Mus musculus Cldn7 Claudin-7 [Q9Z261]

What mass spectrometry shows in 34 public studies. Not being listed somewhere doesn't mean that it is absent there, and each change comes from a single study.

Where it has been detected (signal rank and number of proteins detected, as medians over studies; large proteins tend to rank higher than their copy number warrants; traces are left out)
  feces (microbial community with Mus musculus) — #180 of 750 (1 study)
  intestinal epithelial cells — #640 of 7300 (1 study)
  small intestine — #720 of 6900 (1 study)
  prostate — #650 of 3100 (2 studies, 600 to 700)
  jejunum — #890 of 5400 (3 studies, 190 to 4100)
  intestine — #1200 of 7800 (2 studies, 580 to 1800)
  small intestine epithelium — #1000 of 4200 (2 studies, 540 to 1500)
  ileum — #1300 of 6100 (1 study)
  proximal colon — #1300 of 5900 (1 study)
  feces — #600 of 990 (1 study)
  distal colon — #1600 of 6000 (1 study)
  intestinal organoids — #1600 of 4400 (2 studies)
  colon — #1400 of 3400 (5 studies, 1200 to 1700)
  pancreatic islets — #2500 of 8500 (2 studies, 2300 to 2700)
  pancreas — #2600 of 7400 (2 studies, 1600 to 3600)
  Paneth cells — #2100 of 4600 (1 study)
  colon epithelial cells — #2700 of 6800 (3 studies, 1400 to 3200)
  Paneth cells (Mus musculus with Salmonella enterica) — #2400 of 4600 (1 study)
  colon epithelium (Mus musculus with Citrobacter rodentium) — #2900 of 6300 (1 study)
  blastocyst — #2400 of 4200 (1 study)
  lung — #3600 of 8500 (2 studies, 1700 to 5500)
  kidney — #3600 of 7400 (5 studies, 1800 to 5200)

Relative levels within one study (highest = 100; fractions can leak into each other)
  fractions of 4T1 cells: motile vesicles 100, small extracellular vesicles 99, blebbisomes 39, 2800 g pellet 29, down to large extracellular vesicles 27

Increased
  blastocysts from C57BL/6J female x PWK/PhJ male mice, cultured in vitro from 8-cell embryos vs full-grown oocytes of C57BL/6J female mice; blastocyst vs full-grown oocyte: quantified only in Blastocyst (n=2)

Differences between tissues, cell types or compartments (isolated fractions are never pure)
  extracellular vesicles from mouse 4T1 breast cancer cells; MoVes vs large EVs: 3x higher (n=3)
  Mus musculus; distal vs proximal colon epithelium: 1.9x higher (n=4)
  Mus musculus; epithelial cell-enriched fraction vs whole jejunum tissue: 1.8x higher (n=9)